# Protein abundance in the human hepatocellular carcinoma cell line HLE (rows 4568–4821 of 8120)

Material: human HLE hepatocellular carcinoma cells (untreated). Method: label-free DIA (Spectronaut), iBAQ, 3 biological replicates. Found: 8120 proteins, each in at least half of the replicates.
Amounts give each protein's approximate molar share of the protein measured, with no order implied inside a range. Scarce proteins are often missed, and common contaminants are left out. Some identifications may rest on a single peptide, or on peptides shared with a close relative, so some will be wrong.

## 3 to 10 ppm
Gene	Accession	Protein
ABCB10	Q9NRK6	ATP-binding cassette sub-family B member 10, mitochondrial
ACTR6	Q9GZN1	Actin-related protein 6
AGO1	Q9UL18	Protein argonaute-1
ALDH6A1	Q02252	Methylmalonate-semialdehyde/malonate-semialdehyde dehydrogenase [acylating], mitochondrial
ANAPC1	Q9H1A4	Anaphase-promoting complex subunit 1
ANO6	Q4KMQ2	Anoctamin-6
AP3M2	P53677	AP-3 complex subunit mu-2
APH1A	Q96BI3	Gamma-secretase subunit APH-1A
ARFGEF1	Q9Y6D6	Brefeldin A-inhibited guanine nucleotide-exchange protein 1
ARFGEF2	Q9Y6D5	Brefeldin A-inhibited guanine nucleotide-exchange protein 2
ARHGEF7	Q14155	Rho guanine nucleotide exchange factor 7
ARL15	Q9NXU5	ADP-ribosylation factor-like protein 15
ARRB2	P32121	Beta-arrestin-2
ASB9	Q96DX5	Ankyrin repeat and SOCS box protein 9
ASF1A	Q9Y294	Histone chaperone ASF1A
AURKAIP1	Q9NWT8	Small ribosomal subunit protein mS38
AVEN	Q9NQS1	Cell death regulator Aven
BABAM1	Q9NWV8	BRISC and BRCA1-A complex member 1
BCL9L	Q86UU0	B-cell CLL/lymphoma 9-like protein
BORCS7	Q96B45	BLOC-1-related complex subunit 7
BPGM	P07738	Bisphosphoglycerate mutase
BRAP	Q7Z569	BRCA1-associated protein
BRD2	P25440	Bromodomain-containing protein 2
C19orf47	Q8N9M1	Uncharacterized protein C19orf47
C1orf43	Q9BWL3	Protein C1orf43
C8orf34	Q49A92	Uncharacterized protein C8orf34
CAMLG	P49069	Guided entry of tail-anchored proteins factor CAMLG
CASP6	P55212	Caspase-6
CCDC88A	Q3V6T2	Girdin
CCDC90B	Q9GZT6	Coiled-coil domain-containing protein 90B, mitochondrial
CCNT1	O60563	Cyclin-T1
CD109	Q6YHK3	CD109 antigen
CDC42EP3	Q9UKI2	Cdc42 effector protein 3
CDC45	O75419	Cell division control protein 45 homolog
CDKN2C	P42773	Cyclin-dependent kinase 4 inhibitor C
CEBPE	Q15744	CCAAT/enhancer-binding protein epsilon
CEBPG	P53567	CCAAT/enhancer-binding protein gamma
CEMIP2	Q9UHN6	Cell surface hyaluronidase CEMIP2
CENPF	P49454	Centromere protein F
CENPS	Q8N2Z9	Centromere protein S
CETN3	O15182	Centrin-3
CFAP298	P57076	Cilia- and flagella-associated protein 298
CHAMP1	Q96JM3	Chromosome alignment-maintaining phosphoprotein 1
CHST14	Q8NCH0	Carbohydrate sulfotransferase 14
CNOT10	Q9H9A5	CCR4-NOT transcription complex subunit 10
COG5	Q9UP83	Conserved oligomeric Golgi complex subunit 5
COG6	Q9Y2V7	Conserved oligomeric Golgi complex subunit 6
COG7	P83436	Conserved oligomeric Golgi complex subunit 7
COG8	Q96MW5	Conserved oligomeric Golgi complex subunit 8
COL12A1	Q99715	Collagen alpha-1(XII) chain
COL6A1	P12109	Collagen alpha-1(VI) chain
CORO7	P57737	Coronin-7
CSNK1G3	Q9Y6M4	Casein kinase I isoform gamma-3
CTDSPL2	Q05D32	CTD small phosphatase-like protein 2
CXXC1	Q9P0U4	CXXC-type zinc finger protein 1
CYB561D2	O14569	Transmembrane reductase CYB561D2
CYB5R4	Q7L1T6	Cytochrome b5 reductase 4
DAPK1	P53355	Death-associated protein kinase 1
DDA1	Q9BW61	DET1- and DDB1-associated protein 1
DENND1A	Q8TEH3	DENN domain-containing protein 1A
DICER1	Q9UPY3	Endoribonuclease Dicer
DLGAP4	Q9Y2H0	Disks large-associated protein 4
DMAC2	Q9NW81	Distal membrane-arm assembly complex protein 2
DNAJA4	Q8WW22	DnaJ homolog subfamily A member 4
DSCC1	Q9BVC3	Sister chromatid cohesion protein DCC1
DTL	Q9NZJ0	Denticleless protein homolog
DYNLT3	P51808	Dynein light chain Tctex-type 3
EEF1AKMT2	Q5JPI9	EEF1A lysine methyltransferase 2
EEF2K	O00418	Eukaryotic elongation factor 2 kinase
EHBP1	Q8NDI1	EH domain-binding protein 1
EHMT2	Q96KQ7	Histone-lysine N-methyltransferase EHMT2
ENOSF1	Q7L5Y1	Mitochondrial enolase superfamily member 1
EPB41L3	Q9Y2J2	Band 4.1-like protein 3
ERAP2	Q6P179	Endoplasmic reticulum aminopeptidase 2
FAM118B	Q9BPY3	Protein FAM118B
FAM169A	Q9Y6X4	Soluble lamin-associated protein of 75 kDa
FAM50B	Q9Y247	Protein FAM50B
FASTKD2	Q9NYY8	FAST kinase domain-containing protein 2, mitochondrial
FASTKD5	Q7L8L6	FAST kinase domain-containing protein 5, mitochondrial
FBXW11	Q9UKB1	F-box/WD repeat-containing protein 11
FDX2	Q6P4F2	Ferredoxin-2, mitochondrial
FNDC3A	Q9Y2H6	Fibronectin type-III domain-containing protein 3A
FOXC2	Q99958	Forkhead box protein C2
FRMD6	Q96NE9	FERM domain-containing protein 6
GALK2	Q01415	N-acetylgalactosamine kinase
GET1	O00258	Guided entry of tail-anchored proteins factor 1
GFM2	Q969S9	Ribosome-releasing factor 2, mitochondrial
GGPS1	O95749	Geranylgeranyl pyrophosphate synthase
GIT2	Q14161	ARF GTPase-activating protein GIT2
GTF2E1	P29083	General transcription factor IIE subunit 1
GTF2H5	Q6ZYL4	General transcription factor IIH subunit 5
GTSE1	Q9NYZ3	G2 and S phase-expressed protein 1
HAUS5	O94927	HAUS augmin-like complex subunit 5
HAUS8	Q9BT25	HAUS augmin-like complex subunit 8
HDAC7	Q8WUI4	Histone deacetylase 7
HJURP	Q8NCD3	Holliday junction recognition protein
IFIT5	Q13325	Interferon-induced protein with tetratricopeptide repeats 5
IMPA2	O14732	Inositol monophosphatase 2
IMPDH1	P20839	Inosine-5'-monophosphate dehydrogenase 1
INTS1	Q8N201	Integrator complex subunit 1
INTS7	Q9NVH2	Integrator complex subunit 7
ISCA1	Q9BUE6	Iron-sulfur cluster assembly 1 homolog, mitochondrial
IVNS1ABP	Q9Y6Y0	Influenza virus NS1A-binding protein
JUND	P17535	Transcription factor JunD
KAT7	O95251	Histone acetyltransferase KAT7
KATNAL1	Q9BW62	Katanin p60 ATPase-containing subunit A-like 1
KATNB1	Q9BVA0	Katanin p80 WD40 repeat-containing subunit B1
L2HGDH	Q9H9P8	L-2-hydroxyglutarate dehydrogenase, mitochondrial
LACTB	P83111	Serine beta-lactamase-like protein LACTB, mitochondrial
LAMTOR5	O43504	Ragulator complex protein LAMTOR5
MACROH2A2	Q9P0M6	Core histone macro-H2A.2
MALSU1	Q96EH3	Mitochondrial assembly of ribosomal large subunit protein 1
MAN1B1	Q9UKM7	Endoplasmic reticulum mannosyl-oligosaccharide 1,2-alpha-mannosidase
MAP3K7	O43318	Mitogen-activated protein kinase kinase kinase 7
MAPKAPK3	Q16644	MAP kinase-activated protein kinase 3
MDN1	Q9NU22	Midasin
ME3	Q16798	NADP-dependent malic enzyme, mitochondrial
MED1	Q15648	Mediator of RNA polymerase II transcription subunit 1
MED24	O75448	Mediator of RNA polymerase II transcription subunit 24
MEST	Q5EB52	Mesoderm-specific transcript homolog protein
MICAL2	O94851	[F-actin]-monooxygenase MICAL2
MLLT1	Q03111	Protein ENL
MOB3A	Q96BX8	MOB kinase activator 3A
MRPL32	Q9BYC8	Large ribosomal subunit protein bL32m
MRPS18C	Q9Y3D5	Small ribosomal subunit protein bS18m
MTA1	Q13330	Metastasis-associated protein MTA1
MTG1	Q9BT17	Mitochondrial ribosome-associated GTPase 1
MTMR2	Q13614	Phosphatidylinositol-3,5-bisphosphate 3-phosphatase MTMR2
MYO1D	O94832	Unconventional myosin-Id
NAA11	Q9BSU3	N-alpha-acetyltransferase 11
NADK	O95544	NAD kinase
NAGA	P17050	Alpha-N-acetylgalactosaminidase
NANP	Q8TBE9	N-acylneuraminate-9-phosphatase
NAP1L5	Q96NT1	Nucleosome assembly protein 1-like 5
NBAS	A2RRP1	NBAS subunit of NRZ tethering complex
NCAPD3	P42695	Condensin-2 complex subunit D3
NCBP2AS2	Q69YL0	Protein NCBP2AS2
NCKIPSD	Q9NZQ3	NCK-interacting protein with SH3 domain
NDUFAF1	Q9Y375	Complex I intermediate-associated protein 30, mitochondrial
NFIB	O00712	Nuclear factor 1 B-type
NKIRAS2	Q9NYR9	NF-kappa-B inhibitor-interacting Ras-like protein 2
NMT2	O60551	Glycylpeptide N-tetradecanoyltransferase 2
NPTN	Q9Y639	Neuroplastin
NSMCE1	Q8WV22	Non-structural maintenance of chromosomes element 1 homolog
NSMCE2	Q96MF7	E3 SUMO-protein ligase NSE2
NSMCE4A	Q9NXX6	Non-structural maintenance of chromosomes element 4 homolog A
NUDT15	Q9NV35	Nucleotide triphosphate diphosphatase NUDT15
ORC3	Q9UBD5	Origin recognition complex subunit 3
OS9	Q13438	Protein OS-9
OSBPL2	Q9H1P3	Oxysterol-binding protein-related protein 2
PDPK1	O15530	3-phosphoinositide-dependent protein kinase 1
PEX5	P50542	Peroxisomal targeting signal 1 receptor
PGK2	P07205	Phosphoglycerate kinase 2
PGM2L1	Q6PCE3	Glucose 1,6-bisphosphate synthase
PHF3	Q92576	PHD finger protein 3
PIK3C2A	O00443	Phosphatidylinositol 4-phosphate 3-kinase C2 domain-containing subunit alpha
PLA2G15	Q8NCC3	Lysosomal phospholipase A and acyltransferase
PLD1	Q13393	Phospholipase D1
PLEKHA1	Q9HB21	Pleckstrin homology domain-containing family A member 1
PMS1	P54277	PMS1 protein homolog 1
PMS2	P54278	Mismatch repair endonuclease PMS2
POFUT2	Q9Y2G5	GDP-fucose protein O-fucosyltransferase 2
POLR3A	O14802	DNA-directed RNA polymerase III subunit RPC1
POLR3D	P05423	DNA-directed RNA polymerase III subunit RPC4
POLRMT	O00411	DNA-directed RNA polymerase, mitochondrial
PPP3CC	P48454	Serine/threonine-protein phosphatase 2B catalytic subunit gamma isoform
PRKRIP1	Q9H875	PRKR-interacting protein 1
PRORP	O15091	Mitochondrial ribonuclease P catalytic subunit
PSME4	Q14997	Proteasome activator complex subunit 4
PTER	Q96BW5	N-acetyltaurine hydrolase
PTPRJ	Q12913	Receptor-type tyrosine-protein phosphatase eta
PTRH1	Q86Y79	Peptidyl-tRNA hydrolase
PTX3	P26022	Pentraxin-related protein PTX3
RAD51	Q06609	DNA repair protein RAD51 homolog 1
RANBP10	Q6VN20	Ran-binding protein 10
RASAL2	Q9UJF2	Ras GTPase-activating protein nGAP
RASSF7	Q02833	Ras association domain-containing protein 7
RBBP6	Q7Z6E9	E3 ubiquitin-protein ligase RBBP6
RCOR3	Q9P2K3	REST corepressor 3
REEP4	Q9H6H4	Receptor expression-enhancing protein 4
RGS19	P49795	Regulator of G-protein signaling 19
RHPN2	Q8IUC4	Rhophilin-2
RIOK3	O14730	Serine/threonine-protein kinase RIO3
RIOX1	Q9H6W3	Ribosomal oxygenase 1
RNF31	Q96EP0	E3 ubiquitin-protein ligase RNF31
RP9	Q8TA86	Retinitis pigmentosa 9 protein
RPAP1	Q9BWH6	RNA polymerase II-associated protein 1
RPS6KA1	Q15418	Ribosomal protein S6 kinase alpha-1
SBNO1	A3KN83	Protein strawberry notch homolog 1
SCAF4	O95104	SR-related and CTD-associated factor 4
SCLY	Q96I15	Selenocysteine lyase
SCRN2	Q96FV2	Secernin-2
SDE2	Q6IQ49	Splicing regulator SDE2
SELENOH	Q8IZQ5	Selenoprotein H
SERF2	P84101	Small EDRK-rich factor 2
SETD7	Q8WTS6	Histone-lysine N-methyltransferase SETD7
SGF29	Q96ES7	SAGA-associated factor 29
SLC25A15	Q9Y619	Mitochondrial ornithine transporter 1
SLC25A16	P16260	Solute carrier family 25 member 16
SMARCA2	P51531	SWI/SNF-related matrix-associated actin-dependent regulator of chromatin subfamily A member 2
SMARCAD1	Q9H4L7	SWI/SNF-related matrix-associated actin-dependent regulator of chromatin subfamily A containing DEAD/H box 1
SMARCD3	Q6STE5	SWI/SNF-related matrix-associated actin-dependent regulator of chromatin subfamily D member 3
SMC5	Q8IY18	Structural maintenance of chromosomes protein 5
SMIM10L1	P0DMW3	Small integral membrane protein 10-like protein 1
SMOX	Q9NWM0	Spermine oxidase
SPAG1	Q07617	Sperm-associated antigen 1
SPICE1	Q8N0Z3	Spindle and centriole-associated protein 1
SPPL2A	Q8TCT8	Signal peptide peptidase-like 2A
SQLE	Q14534	Squalene monooxygenase
SRBD1	Q8N5C6	S1 RNA-binding domain-containing protein 1
SSNA1	O43805	Microtubule nucleation factor SSNA1
STAMBPL1	Q96FJ0	AMSH-like protease
STAT2	P52630	Signal transducer and activator of transcription 2
STX17	P56962	Syntaxin-17
SUFU	Q9UMX1	Suppressor of fused homolog
SUMF1	Q8NBK3	Formylglycine-generating enzyme
SURF6	O75683	Surfeit locus protein 6
SVIP	Q8NHG7	Small VCP/p97-interacting protein
SYNJ1	O43426	Synaptojanin-1
TAB2	Q9NYJ8	TGF-beta-activated kinase 1 and MAP3K7-binding protein 2
TAF4	O00268	Transcription initiation factor TFIID subunit 4
TCF25	Q9BQ70	Ribosome quality control complex subunit TCF25
TIMELESS	Q9UNS1	Protein timeless homolog
TM9SF1	O15321	Transmembrane 9 superfamily member 1
TMBIM1	Q969X1	Protein lifeguard 3
TMEM237	Q96Q45	Transmembrane protein 237
TOR1A	O14656	Torsin-1A
TPGS1	Q6ZTW0	Tubulin polyglutamylase complex subunit 1
TRAPPC13	A5PLN9	Trafficking protein particle complex subunit 13
TRIM2	Q9C040	Tripartite motif-containing protein 2
TRIM3	O75382	Tripartite motif-containing protein 3
TRIM65	Q6PJ69	E3 ubiquitin-protein ligase TRIM65
TRIOBP	Q9H2D6	TRIO and F-actin-binding protein
TRIQK	Q629K1	Triple QxxK/R motif-containing protein
TSEN2	Q8NCE0	tRNA-splicing endonuclease subunit Sen2
TSEN54	Q7Z6J9	tRNA-splicing endonuclease subunit Sen54
TUBGCP3	Q96CW5	Gamma-tubulin complex component 3
UBE3C	Q15386	Ubiquitin-protein ligase E3C
UBIAD1	Q9Y5Z9	UbiA prenyltransferase domain-containing protein 1
UQCC1	Q9NVA1	Ubiquinol-cytochrome c reductase complex assembly factor 1
URGCP	Q8TCY9	Up-regulator of cell proliferation
USP4	Q13107	Ubiquitin carboxyl-terminal hydrolase 4
UXS1	Q8NBZ7	UDP-glucuronic acid decarboxylase 1
VARS2	Q5ST30	Valine--tRNA ligase, mitochondrial
VHL	P40337	von Hippel-Lindau disease tumor suppressor
WAC	Q9BTA9	WW domain-containing adapter protein with coiled-coil
WDR11	Q9BZH6	WD repeat-containing protein 11
WWTR1	Q9GZV5	WW domain-containing transcription regulator protein 1
XPC	Q01831	DNA repair protein complementing XP-C cells
ZCRB1	Q8TBF4	Zinc finger CCHC-type and RNA-binding motif-containing protein 1
ZFYVE19	Q96K21	Abscission/NoCut checkpoint regulator
ZMYND8	Q9ULU4	MYND-type zinc finger-containing chromatin reader ZMYND8
ZNF24	P17028	Zinc finger protein 24
ZWILCH	Q9H900	Protein zwilch homolog